# A0A0R0EX89 (K Homology domain-containing protein) in Glycine max

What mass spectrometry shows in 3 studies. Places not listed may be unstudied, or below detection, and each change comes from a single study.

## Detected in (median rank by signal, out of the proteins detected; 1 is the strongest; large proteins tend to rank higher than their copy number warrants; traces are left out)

  leaf | rank 1600 of 7200 (1 study)
  seed | rank 1500 of 3500 (1 study)
  alternative protein food | rank 1900 of 4300 (1 study)